**Rattus norvegicus Fnbp4 – Formin binding protein 4 [F1MAK1]**

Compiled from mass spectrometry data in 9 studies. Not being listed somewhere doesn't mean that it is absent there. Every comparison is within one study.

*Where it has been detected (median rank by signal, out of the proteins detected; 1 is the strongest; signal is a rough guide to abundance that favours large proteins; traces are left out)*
* R28 cells | #2000 of 4200 (1 study)
* heart primordium | #2900 of 7200 (1 study)
* primitive heart tube | #3400 of 7100 (1 study)
* NR8383 cells | #4100 of 6000 (1 study)
* neurointermediate lobe of pituitary | #4700 of 7400 (2 studies, 4400 to 5100)
* INS-1E cells | #5600 of 10000 (1 study)

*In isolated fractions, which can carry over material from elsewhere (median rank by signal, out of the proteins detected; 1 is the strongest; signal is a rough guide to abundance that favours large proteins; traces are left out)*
* INS-1E cells, nucleus | #2700 of 9300 (1 study)

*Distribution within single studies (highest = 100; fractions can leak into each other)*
* fractions of INS-1E cells: nucleus 100, membranes 56, whole 22, cytoplasm 11

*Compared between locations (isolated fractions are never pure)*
* Rattus norvegicus INS-1E cells | cytoplasm vs total lysate | 3× lower (n=3)
* Rattus norvegicus INS-1E cells | membrane fraction vs total lysate | 2× higher (n=3)
* Rattus norvegicus INS-1E cells | nucleus vs total lysate | 3.9× higher (n=3)

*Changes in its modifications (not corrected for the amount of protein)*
* S45 phosphorylation (F1MAK1): kidney of Wistar rats | cyclosporine A (3 days) vs saline vehicle | 1.7× lower (n=4)
* S460 phosphorylation (F1MAK1): differentiated rat L6 myotubes | hyperosmotic stress vs untreated | 1.8× higher (n=3)
* S552 phosphorylation (A0A0G2K4C8): rat cardiac cells in an in vitro model of myocardial hypertrophy and fibrosis | myocardial hypertrophy and fibrosis model vs control | 1.9× lower (n=3)